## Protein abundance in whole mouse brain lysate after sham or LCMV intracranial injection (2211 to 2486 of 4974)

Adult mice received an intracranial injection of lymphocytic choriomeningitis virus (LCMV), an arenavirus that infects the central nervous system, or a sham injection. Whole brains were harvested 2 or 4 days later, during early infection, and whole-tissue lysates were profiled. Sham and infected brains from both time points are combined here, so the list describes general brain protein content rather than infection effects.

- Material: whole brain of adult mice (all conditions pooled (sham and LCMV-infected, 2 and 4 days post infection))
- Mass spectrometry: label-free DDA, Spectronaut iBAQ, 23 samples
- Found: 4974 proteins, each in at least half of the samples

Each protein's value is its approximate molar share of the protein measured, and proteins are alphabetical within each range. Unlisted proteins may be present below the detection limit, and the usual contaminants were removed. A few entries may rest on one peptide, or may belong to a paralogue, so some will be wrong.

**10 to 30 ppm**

| gene | name |
| --- | --- |
| Abcb8 | Mitochondrial potassium channel ATP-binding subunit |
| Abcd3 | ATP-binding cassette sub-family D member 3 |
| Abcf2 | ATP-binding cassette sub-family F member 2 |
| Acaca | Acetyl-CoA carboxylase 1 |
| Acox3 | Peroxisomal acyl-coenzyme A oxidase 3 |
| Acsf3 | Malonate--CoA ligase ACSF3, mitochondrial |
| Acta1 | Actin, alpha skeletal muscle |
| Actl6b | Actin-like protein 6B |
| Adam10 | Disintegrin and metalloproteinase domain-containing protein 10 |
| Adcy9 | Adenylate cyclase type 9 |
| Agrn | Agrin |
| Ahsg | Alpha-2-HS-glycoprotein |
| Ajm1 | Apical junction component 1 homolog |
| Akr1e2 | 1,5-anhydro-D-fructose reductase |
| Akt3 | RAC-gamma serine/threonine-protein kinase |
| Angel2 | Protein angel homolog 2 |
| Anxa4 | Annexin A4 |
| Arhgdib | Rho GDP-dissociation inhibitor 2 |
| Armt1 | Damage-control phosphatase ARMT1 |
| Arsa | Arylsulfatase A |
| Astn1 | Astrotactin-1 |
| Atg4b | Cysteine protease |
| Atp5o | ATP synthase subunit O, mitochondrial |
| Atxn2l | Ataxin-2-like protein |
| Cacna2d3 | Voltage-dependent calcium channel subunit alpha-2/delta-3 |
| Cacng3 | Voltage-dependent calcium channel gamma-3 subunit |
| Cadps2 | Calcium-dependent secretion activator 2 |
| Cav1 | Caveolin-1 |
| Cbx5 | Chromobox protein homolog 5 |
| Ccdc22 | Coiled-coil domain-containing protein 22 |
| Ccdc47 | PAT complex subunit CCDC47 |
| Ccsap | Centriole, cilia and spindle-associated protein |
| Cdc42bpb | Serine/threonine-protein kinase MRCK beta |
| Cdc42ep1 | Cdc42 effector protein 1 |
| Cdkn1b | Cyclin-dependent kinase inhibitor 1B |
| Celf4 | CUGBP Elav-like family member 4 |
| Chkb | Choline/ethanolamine kinase |
| Cldnd1 | Claudin domain-containing protein 1 |
| Clmn | Calmin |
| Cmbl | Carboxymethylenebutenolidase homolog |
| Cmtm4 | CKLF-like MARVEL transmembrane domain-containing protein 4 |
| Coa3 | Cytochrome c oxidase assembly factor 3 homolog, mitochondrial |
| Coa7 | Cytochrome c oxidase assembly factor 7 |
| Commd6 | COMM domain-containing protein 6 |
| Coq5 | 2-methoxy-6-polyprenyl-1,4-benzoquinol methylase, mitochondrial |
| Cpne4 | Copine-4 |
| Cpox | Oxygen-dependent coproporphyrinogen-III oxidase, mitochondrial |
| Cpped1 | Serine/threonine-protein phosphatase CPPED1 |
| Cpt1a | Carnitine O-palmitoyltransferase 1, liver isoform |
| Cptp | Ceramide-1-phosphate transfer protein |
| Cracdl | Capping protein-inhibiting regulator of actin-like |
| Cryzl1 | Quinone oxidoreductase-like protein 1 |
| Cul4a | Cullin-4A |
| Cyp2d22 | Cytochrome P450 CYP2D22 |
| D3Ertd751e | UPF0462 protein C4orf33 homolog |
| Dagla | Diacylglycerol lipase-alpha |
| Dcxr | L-xylulose reductase |
| Ddi2 | Protein DDI1 homolog 2 |
| Dek | Protein DEK |
| Dennd1a | DENN domain-containing protein 1A |
| Dgkb | Diacylglycerol kinase beta |
| Dgki | Diacylglycerol kinase |
| Dhdh | Trans-1,2-dihydrobenzene-1,2-diol dehydrogenase |
| Dlgap1 | Disks large-associated protein 1 |
| Dnaja4 | DnaJ homolog subfamily A member 4 |
| Dnal1 | Dynein axonemal light chain 1 |
| Doc2a | Double C2-like domain-containing protein alpha |
| Ebp | 3-beta-hydroxysteroid-Delta(8),Delta(7)-isomerase |
| Ehd2 | EH domain-containing protein 2 |
| Ehd4 | EH domain-containing protein 4 |
| Emc6 | ER membrane protein complex subunit 6 |
| Ermp1 | Endoplasmic reticulum metallopeptidase 1 |
| Esyt2 | Extended synaptotagmin-2 |
| Etnppl | Ethanolamine-phosphate phospho-lyase |
| Evl | Ena/VASP-like protein |
| Exoc2 | Exocyst complex component 2 |
| Exoc4 | Exocyst complex component 4 |
| Exoc5 | Exocyst complex component 5 |
| Faf1 | FAS-associated factor 1 |
| FAM120A | Constitutive coactivator of PPAR-gamma-like protein 1 |
| Fam120c | Constitutive coactivator of PPAR-gamma-like protein 2 |
| Fbxo22 | F-box only protein 22 |
| Fbxo41 | F-box only protein 41 |
| Fbxo7 | F-box only protein 7 |
| Fdxr | NADPH:adrenodoxin oxidoreductase, mitochondrial |
| Flad1 | FAD synthase |
| Frmd5 | FERM domain-containing protein 5 |
| Fundc1 | FUN14 domain-containing protein 1 |
| G3bp1 | Ras GTPase-activating protein-binding protein 1 |
| Gapvd1 | GTPase-activating protein and VPS9 domain-containing protein 1 |
| Gatm | Glycine amidinotransferase, mitochondrial |
| Gfm1 | Elongation factor G, mitochondrial |
| Gfod1 | Glucose-fructose oxidoreductase domain-containing protein 1 |
| Gga1 | ADP-ribosylation factor-binding protein GGA1 |
| Gm20521 | Predicted gene 20521 |
| Gng2 | Guanine nucleotide-binding protein G(I)/G(S)/G(O) subunit gamma-2 |
| Gng5 | Guanine nucleotide-binding protein G(I)/G(S)/G(O) subunit gamma-5 |
| Gpc1 | Glypican-1 |
| Gria4 | Glutamate receptor |
| Gtpbp1 | GTP-binding protein 1 |
| H13 | Histocompatibility 13 |
| Hcn1 | Potassium/sodium hyperpolarization-activated cyclic nucleotide-gated channel 1 |
| Hip1 | Huntingtin-interacting protein 1 |
| Hspg2 | Basement membrane-specific heparan sulfate proteoglycan core protein |
| Iqsec3 | IQ motif and SEC7 domain-containing protein 3 |
| Jpt1 | Jupiter microtubule associated homolog 1 |
| Jup | Junction plakoglobin |
| Kcna6 | Potassium voltage-gated channel subfamily A member 6 |
| Khdrbs3 | KH domain-containing, RNA-binding, signal transduction-associated protein 3 |
| Kpna3 | Importin subunit alpha-4 |
| Lactb2 | Endoribonuclease LACTB2 |
| Lamp2 | Lysosome-associated membrane glycoprotein 2 |
| Lamtor4 | Ragulator complex protein LAMTOR4 |
| Lamtor5 | Ragulator complex protein LAMTOR5 |
| Letmd1 | LETM1 domain-containing protein 1 |
| Lin7b | Protein lin-7 homolog B |
| Lman1 | Protein ERGIC-53 |
| Lpgat1 | Acyl-CoA:lysophosphatidylglycerol acyltransferase 1 |
| Lsm2 | U6 snRNA-associated Sm-like protein LSm2 |
| Luzp1 | Leucine zipper protein 1 |
| Lysmd2 | LysM and putative peptidoglycan-binding domain-containing protein 2 |
| M1ap | Meiosis 1 arrest protein |
| Macf1 | Microtubule-actin cross-linking factor 1 |
| Mapk9 | Mitogen-activated protein kinase 9 |
| Mark3 | Non-specific serine/threonine protein kinase |
| Mblac2 | Acyl-coenzyme A thioesterase MBLAC2 |
| Mbnl2 | Muscleblind-like protein 2 |
| Mcam | Cell surface glycoprotein MUC18 |
| Mmgt1 | ER membrane protein complex subunit 5 |
| Mogs | Mannosyl-oligosaccharide glucosidase |
| Mri1 | Methylthioribose-1-phosphate isomerase |
| Mrpl14 | Large ribosomal subunit protein uL14m |
| Mrpl4 | Large ribosomal subunit protein uL4m |
| Mrpl49 | Large ribosomal subunit protein mL49 |
| Mrpl58 | Large ribosomal subunit protein mL62 |
| Mrps27 | Small ribosomal subunit protein mS27 |
| Mrps9 | Small ribosomal subunit protein uS9m |
| Mterf2 | Transcription termination factor 2, mitochondrial |
| Mtmr1 | Phosphatidylinositol-3-phosphate phosphatase MTMR1 |
| Mtmr9 | Myotubularin-related protein 9 |
| Mtor | Serine/threonine-protein kinase mTOR |
| Mtss2 | Protein MTSS 2 |
| Myl9 | Myosin regulatory light polypeptide 9 |
| Naa15 | N-alpha-acetyltransferase 15, NatA auxiliary subunit |
| Naga | Alpha-N-acetylgalactosaminidase |
| Necab1 | N-terminal EF-hand calcium-binding protein 1 |
| Necap2 | Adaptin ear-binding coat-associated protein 2 |
| Nenf | Neudesin |
| Nhp2 | H/ACA ribonucleoprotein complex subunit 2 |
| Nid1 | Nidogen-1 |
| Nln | Neurolysin, mitochondrial |
| Nploc4 | Nuclear protein localization protein 4 homolog |
| Nqo1 | NAD(P)H dehydrogenase [quinone] 1 |
| Nqo2 | Ribosyldihydronicotinamide dehydrogenase [quinone] |
| Nrbp2 | Nuclear receptor-binding protein 2 |
| Nt5c3a | Cytosolic 5'-nucleotidase 3A |
| Oga | Protein O-GlcNAcase |
| Osbpl8 | Oxysterol-binding protein-related protein 8 |
| Oscp1 | Protein OSCP1 |
| Ostc | Oligosaccharyltransferase complex subunit OSTC |
| Otud7b | OTU domain-containing protein 7B |
| Pacsin3 | Protein kinase C and casein kinase II substrate protein 3 |
| Pam16 | Mitochondrial import inner membrane translocase subunit TIM16 |
| Pank4 | 4'-phosphopantetheine phosphatase |
| Pbdc1 | Protein PBDC1 |
| Pdpr | Pyruvate dehydrogenase phosphatase regulatory subunit, mitochondrial |
| Pdxdc1 | Pyridoxal-dependent decarboxylase domain-containing protein 1 |
| Pfdn5 | Prefoldin subunit 5 |
| Pik3r2 | Phosphatidylinositol 3-kinase regulatory subunit beta |
| Pitpnb | Phosphatidylinositol transfer protein beta isoform |
| Pitrm1 | Presequence protease, mitochondrial |
| Pkia | cAMP-dependent protein kinase inhibitor alpha |
| Pla2g7 | Platelet-activating factor acetylhydrolase |
| Plbd2 | Putative phospholipase B-like 2 |
| Plcl2 | Inactive phospholipase C-like protein 2 |
| Pllp | Plasmolipin |
| Plxnb1 | Plexin-B1 |
| Pmpcb | Mitochondrial-processing peptidase subunit beta |
| Poldip2 | Polymerase delta-interacting protein 2 |
| Pomgnt2 | Protein O-linked-mannose beta-1,4-N-acetylglucosaminyltransferase 2 |
| Ppih | Peptidyl-prolyl cis-trans isomerase |
| Ppm1b | Protein-serine/threonine phosphatase |
| Ppm1g | Protein phosphatase 1G |
| Ppp1r12a | Protein phosphatase 1 regulatory subunit 12A |
| Ppp1r21 | Protein phosphatase 1 regulatory subunit 21 |
| Ppp2r5a | Serine/threonine-protein phosphatase 2A 56 kDa regulatory subunit alpha isoform |
| Pqbp1 | Polyglutamine-binding protein 1 |
| Prdx4 | Peroxiredoxin-4 |
| Prmt8 | Protein arginine N-methyltransferase 8 |
| Psmf1 | Proteasome inhibitor PI31 subunit |
| Ptpn5 | Tyrosine-protein phosphatase non-receptor type 5 |
| Ptpn9 | Tyrosine-protein phosphatase non-receptor type 9 |
| Ptprn2 | Receptor-type tyrosine-protein phosphatase N2 |
| Ptprs | Receptor-type tyrosine-protein phosphatase S |
| Qars1 | Glutamine--tRNA ligase |
| QNG1 | Queuosine 5'-phosphate N-glycosylase/hydrolase |
| Rab11fip2 | Rab11 family-interacting protein 2 |
| Rabgap1 | Rab GTPase-activating protein 1 |
| Ralbp1 | RalA-binding protein 1 |
| Rasa3 | Ras GTPase-activating protein 3 |
| Rasgrf2 | Ras-specific guanine nucleotide-releasing factor 2 |
| Rbfox3 | RNA binding protein fox-1 homolog 3 |
| Rcc2 | Protein RCC2 |
| Rcn1 | Reticulocalbin-1 |
| Rexo2 | Oligoribonuclease, mitochondrial |
| Rftn2 | Raftlin-2 |
| Ric8a | Chaperone Ric-8A |
| Rimoc1 | RAB7A-interacting MON1-CCZ1 complex subunit 1 |
| Rims3 | Regulating synaptic membrane exocytosis protein 3 |
| Rlbp1 | Retinaldehyde-binding protein 1 |
| S100a16 | Protein S100-A16 |
| Sart3 | Spliceosome associated factor 3, U4/U6 recycling protein |
| Scfd1 | Sec1 family domain-containing protein 1 |
| Scg2 | Secretogranin-2 |
| Scrn2 | Secernin-2 |
| Sec24b | Sec24-related gene family, member B (S. cerevisiae) |
| Sephs1 | Selenide, water dikinase 1 |
| Serinc1 | Serine incorporator 1 |
| Serpina1d | Alpha-1-antitrypsin 1-4 |
| Serpinh1 | Serpin H1 |
| Sgsm1 | Small G protein signaling modulator 1 |
| Shisa6 | Protein shisa-6 |
| Slc16a1 | Monocarboxylate transporter 1 |
| Slc23a2 | Solute carrier family 23 member 2 |
| Slc35a4 | Probable UDP-sugar transporter protein SLC35A4 |
| Slc39a10 | Zinc transporter ZIP10 |
| Slc39a12 | Zinc transporter ZIP12 |
| Slc4a1 | Band 3 anion transport protein |
| Slc7a10 | Asc-type amino acid transporter 1 |
| Slc9a3r2 | Na(+)/H(+) exchange regulatory cofactor NHE-RF |
| Slc9a6 | Sodium/hydrogen exchanger 6 |
| Smarcc2 | SWI/SNF complex subunit SMARCC2 |
| Smu1 | WD40 repeat-containing protein SMU1 |
| Snrnp200 | U5 small nuclear ribonucleoprotein 200 kDa helicase |
| Snrnp40 | U5 small nuclear ribonucleoprotein 40 kDa protein |
| Snx15 | Sorting nexin-15 |
| Spag9 | C-Jun-amino-terminal kinase-interacting protein 4 |
| Spock2 | Testican-2 |
| Spryd4 | SPRY domain-containing protein 4 |
| Spryd7 | SPRY domain-containing protein 7 |
| Sqor | Sulfide:quinone oxidoreductase, mitochondrial |
| Sqstm1 | Sequestosome-1 |
| Srgap2 | SLIT-ROBO Rho GTPase-activating protein 2 |
| Srp54 | Signal recognition particle subunit SRP54 |
| Srp68 | Signal recognition particle subunit SRP68 |
| Srp72 | Signal recognition particle subunit SRP72 |
| Srpk2 | SRSF protein kinase 2 |
| Strip1 | Striatin-interacting protein 1 |
| Stt3a | Dolichyl-diphosphooligosaccharide--protein glycosyltransferase subunit STT3A |
| Tars3 | Threonine--tRNA ligase 2, cytoplasmic |
| Tbc1d17 | TBC1 domain family member 17 |
| Tcp11l1 | T-complex protein 11-like protein 1 |
| Th | Tyrosine 3-monooxygenase |
| Thrap3 | Thyroid hormone receptor-associated protein 3 |
| Thumpd1 | THUMP domain-containing protein 1 |
| Timm17b | Mitochondrial import inner membrane translocase subunit Tim17-B |
| Tmem201 | Transmembrane protein 201 |
| Tmem9b | Transmembrane protein 9B |
| Tpp1 | Tripeptidyl-peptidase 1 |
| Trappc6b | Trafficking protein particle complex subunit 6B |
| Tspan15 | Tetraspanin-15 |
| Ttc1 | Tetratricopeptide repeat protein 1 |
| Tubg2 | Tubulin gamma-2 chain |
| Ubap2l | Ubiquitin-associated protein 2-like |
| Ube2f | NEDD8-conjugating enzyme UBE2F |
| Ube3a | Ubiquitin-protein ligase E3A |
| Uggt1 | UDP-glucose:glycoprotein glucosyltransferase 1 |
| Vac14 | Protein VAC14 homolog |
| Vipas39 | Spermatogenesis-defective protein 39 homolog |
| Vps25 | Vacuolar protein-sorting-associated protein 25 |
| Vps33b | Vacuolar protein sorting-associated protein 33B |
| Yars2 | Tyrosine--tRNA ligase, mitochondrial |
| Yes1 | Tyrosine-protein kinase Yes |
| Yif1b | Protein YIF1B |
| Zfr | Zinc finger RNA-binding protein |
| Znf207 | BUB3-interacting and GLEBS motif-containing protein ZNF207 |